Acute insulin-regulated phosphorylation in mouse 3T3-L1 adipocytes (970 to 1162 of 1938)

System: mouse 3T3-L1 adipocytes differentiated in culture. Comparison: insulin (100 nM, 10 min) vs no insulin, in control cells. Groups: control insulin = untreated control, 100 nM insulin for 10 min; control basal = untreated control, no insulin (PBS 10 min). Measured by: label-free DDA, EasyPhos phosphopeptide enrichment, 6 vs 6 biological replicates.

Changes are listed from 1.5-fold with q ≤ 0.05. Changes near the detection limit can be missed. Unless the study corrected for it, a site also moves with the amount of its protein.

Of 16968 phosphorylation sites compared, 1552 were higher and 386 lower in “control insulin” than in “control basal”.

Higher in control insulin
Bod1l S2907 [E9Q6J5]: 6.2×; Ybx1 S100 [P62960]: 6.2×; Mylk S1795 [Q6PDN3]: 6.2×; Cep170 S1150 [Q6A065]: 6.2×; Eif4b S422 [Q8BGD9]: 6.2×; Bcl9l S939 [Q67FY2]: 6.1×; Zc3hc1 S406 [Q80YV2]: 6.1×; Ahnak S4890 [E9Q616]: 6.1×; Ndrg2 S353 [Q9QYG0]: 6.1×; Chd8 S2040 [Q09XV5]: 6.1×; Sh3d19 S274 [Q91X43]: 6.1×; Ankib1 S907 [Q6ZPS6]: 6.1×.
Timm50 S341 [Q9D880]: 6.1×; Gys1 S728 [Q9Z1E4]: 6.1×; Shc1 S139 [P98083]: 6.1×; Bcl9l S951 [Q67FY2]: 6.1×; Acin1 S206 [Q9JIX8]: 6.1×; Gigyf1 S21 [Q99MR1]: 6×; Rab3gap1 T535 [Q80UJ7]: 6×; Adnp S408 [Q9Z103]: 6×; Sema4b S816 [Q62179]: 6×; Plekhm1 S436 [Q7TSI1]: 6×; Flnc S2234 [Q8VHX6]: 6×; Plec Y4618 [Q9QXS1]: 6×.
Frs2 S155 [Q8C180]: 5.9×; Znf609 S413 [Q8BZ47]: 5.9×; Grb10 S503 [Q60760]: 5.9×; Patl1 S179 [Q3TC46]: 5.9×; Rai14 S293 [Q9EP71]: 5.9×; Zfp36l1 S92 [P23950]: 5.9×; Bod1l S637 [E9Q6J5]: 5.9×; Usp24 S1296 [B1AY13]: 5.8×; Tacc1 S376 [Q6Y685]: 5.8×; Bnip3l S165 [Q9Z2F7]: 5.8×; Tra2a S237 [Q6PFR5]: 5.8×; Gsk3b S9 [Q9WV60]: 5.7×.
Mknk2 S220 [Q8CDB0]: 5.7×; Fgfr1 T454 [P16092]: 5.7×; Slc9a1 S801 [Q61165]: 5.7×; Phf14 S828 [Q9D4H9]: 5.7×; Ranbp9 S402 [P69566]: 5.7×; Tasor S339 [Q69ZR9]: 5.7×; Sos1 T1249 and/or S1251 [Q62245]: 5.7×; Numa1 S1951 [E9Q7G0]: 5.7×; Jpt2 S30 [Q6PGH2]: 5.7×; Fgfr1 S451 [P16092]: 5.7×; Iqsec1 S106 [Q8R0S2]: 5.7×; Tsc22d4 S271 [Q9EQN3]: 5.7×.
Lpin1 S356 [Q91ZP3]: 5.6×; Ncor1 S70 [Q60974]: 5.6×; Fhod1 T499 [Q6P9Q4]: 5.6×; Usp10 S364 [P52479]: 5.6×; Eif4b T420 [Q8BGD9]: 5.5×; Kif13b Y1450 [A0A286YCV9]: 5.5×; Bcl9l S944 [Q67FY2]: 5.5×; Ranbp3 T165 [Q9CT10]: 5.5×; Rps6kb1 S427 [Q8BSK8]: 5.5×; Pikfyve S23 [Q9Z1T6]: 5.5×; Tjp2 S145 [Q9Z0U1]: 5.5×; Trim28 S489 [Q62318]: 5.5×.
Gigyf1 S24 [Q99MR1]: 5.5×; Bbx S159 [Q8VBW5]: 5.5×; Cic S2299 [Q924A2]: 5.5×; Ppp1r12a S507 [Q9DBR7]: 5.5×; Srpk2 T336 [O54781]: 5.5×; Vmn1r210 S153 [Q8R274]: 5.4×; Ndrg3 T329 [Q9QYF9]: 5.4×; Mideas T647 and/or S653 [E9Q2I4]: 5.4×; Cast T309 [P51125]: 5.4×; Bod1l S634 [E9Q6J5]: 5.4×; Pip4p1 S169 [Q3TWL2]: 5.4×; Raf1 T641 [Q99N57]: 5.4×.
Ncoa6 S1485 [Q9JL19]: 5.4×; Clasp2 S1004 [Q8BRT1]: 5.3×; Toe1 S349 [Q9D2E2]: 5.3×; Arhgef18 T1389 [Q6P9R4]: 5.3×; Snx5 S30 [Q9D8U8]: 5.3×; Eif4b S418 [Q8BGD9]: 5.3×; Irs2 S977 [P81122]: 5.3×; Pi4k2a S51 [Q2TBE6]: 5.3×; Larp4b S400 [Q6A0A2]: 5.2×; Ranbp3 S58 [Q9CT10]: 5.2×; Parg S297 [O88622]: 5.2×; Myo9a S2296 [Q8C170]: 5.2×.
Rybp T186 [Q8CCI5]: 5.2×; Rilpl1 S13 [Q9JJC6]: 5.2×; Arhgap29 S1149 [Q8CGF1]: 5.2×; Zc3hc1 S408 [Q80YV2]: 5.2×; Psma5 S16 [Q9Z2U1]: 5.1×; Epn1 S453 [Q80VP1]: 5.1×; Gab2 S211 [Q9Z1S8]: 5.1×; Ndrg1 S332 [Q62433]: 5.1×; Pi4ka T258 [E9Q3L2]: 5.1×; Zc3h11a S740 [Q6NZF1]: 5.1×; Phc3 S312 [Q8CHP6]: 5.1×; Tent4b S44 [Q68ED3]: 5×.
Map2k1 S304 [P31938]: 5×; Matr3 S188 [Q8K310]: 5×; Thrap3 S915 [Q569Z6]: 5×; Scrib T955 [Q80U72]: 5×; Ahdc1 S1498 and/or T1502 [Q6PAL7]: 5×; Hmgxb4 S490 [Q80Y32]: 5×; Rsrc2 S45 [A2RTL5]: 5×; Stx7 S137 [O70439]: 5×; Trip12 S1063 [G5E870]: 5×; Thrap3 S913 [Q569Z6]: 5×; Sec16a Y1998 [E9QAT4]: 5×; Tns3 S745 [Q5SSZ5]: 5×.
Pxn S137 [Q8VI36]: 5×; Morc3 S563 [F7BJB9]: 4.9×; Dync1li1 T515 [Q8R1Q8]: 4.9×; Tbcc S17 [Q8VCN9]: 4.9×; Lmnb1 T21 [P14733]: 4.9×; Irs1 S310 [P35569]: 4.9×; Fgfr1 S452 [P16092]: 4.9×; Ahnak S4905 [E9Q616]: 4.9×; Afg2a S244 [Q3UMC0]: 4.8×; Mdm2 S163 [P23804]: 4.8×; Grb10 T509 [Q60760]: 4.8×; Yju2b S300 [Q9D516]: 4.8×.
Nup35 S22 [Q8R4R6]: 4.8×; Aak1 S616 [Q3UHJ0]: 4.8×; Larp4 S69 [Q8BWW4]: 4.8×; U2surp S244 [Q6NV83]: 4.7×; Setd1a T1253 [E9PYH6]: 4.7×; Pfkfb2 S486 [P70265]: 4.7×; Hspa12b S276 [Q9CZJ2]: 4.7×; Pnn S698 [O35691]: 4.7×; Pikfyve S329 [Q9Z1T6]: 4.7×; Dr1 S105 [Q91WV0]: 4.7×; Tbc1d4 S577 [Q8BYJ6]: 4.7×; Sec16a S1995 [E9QAT4]: 4.7×.
Agap3 T477 [Q8VHH5]: 4.6×; Dync1li1 T512 [Q8R1Q8]: 4.6×; Trip11 S1961 [E9Q512]: 4.6×; Zc3h4 S92 and/or S94 [Q6ZPZ3]: 4.6×; Arhgef18 S1385 [Q6P9R4]: 4.6×; Rps6ka4 S343 [Q9Z2B9]: 4.6×; Cabin1 S2126 [G3X8Q1]: 4.6×; Camsap2 S836 [Q8C1B1]: 4.6×; Mylk T1796 [Q6PDN3]: 4.6×; Son S1021 [Q9QX47]: 4.6×; Smcr8 S416 [Q3UMB5]: 4.6×; Rps6ka4 S771 [Q9Z2B9]: 4.6×.
Cep170b S653 [Q80U49]: 4.6×; Nup50 S234 [Q9JIH2]: 4.6×; Zbtb21 S439 [E9Q444]: 4.5×; Serbp1 S390 [Q9CY58]: 4.5×; Trafd1 S450 [Q3UDK1]: 4.5×; Ddx17 S520 [Q501J6]: 4.5×; Mcrip1 T23 [Q3UGS4]: 4.5×; Cast S518 [P51125]: 4.5×; Phldb1 S431 [Q6PDH0]: 4.5×; Cnbp S49 [P53996]: 4.5×; Ppp2r5a S38 [Q6PD03]: 4.5×; Pcm1 S384 [Q9R0L6]: 4.5×.
Fryl T1960 [F8VQ05]: 4.5×; Wdr33 S999 [Q8K4P0]: 4.5×; Rps6ka3 T365 [P18654]: 4.5×; Ncbp1 T21 [Q3UYV9]: 4.4×; Taf15 S373 [Q8BQ46]: 4.4×; Caap1 S68 [Q8VDY9]: 4.4×; Zfp36l2 S147 [P23949]: 4.4×; Ncor1 S509 [Q60974]: 4.4×; Camsap1 S1069 [A2AHC3]: 4.4×; Tbc1d4 S348 [Q8BYJ6]: 4.4×; Cacng7 S273 [P62956]: 4.4×; Shc1 S422 [P98083]: 4.4×.
Ccdc6 T373 [D3YZP9]: 4.4×; Ppp1r9b S205 [Q6R891]: 4.4×; Eif4ebp1 S64 [Q60876]: 4.3×; Gatad2b S339 [Q8VHR5]: 4.3×; Crtc2 S466 [Q3U182]: 4.3×; Tjp1 Y389 [P39447]: 4.3×; Irs2 S819 [P81122]: 4.3×; Ap4e1 S851 [Q80V94]: 4.3×; Tpd52l2 S12 [Q9CYZ2]: 4.3×; Cast S303 [P51125]: 4.3×; Zc3hav1 T349 [Q3UPF5]: 4.3×; Frs2 S503 [Q8C180]: 4.3×.
Pelo S55 [Q80X73]: 4.3×; Gab1 S266 [Q9QYY0]: 4.3×; Unk S378 [Q8BL48]: 4.3×; Zc3hav1 S347 [Q3UPF5]: 4.3×; Cic S1644 [Q924A2]: 4.2×; Etv3 S159 [Q8R4Z4]: 4.2×; Ndrg3 T332 [Q9QYF9]: 4.2×; Dbnl S291 [Q62418]: 4.2×; Vim S39 [P20152]: 4.2×; Cic S1343 [Q924A2]: 4.2×.

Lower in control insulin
Ctnnd1 S230 [P30999]: 1.5×; Tp53bp1 S429 [P70399]: 1.5×; Ctnnd1 S252 [P30999]: 1.5×.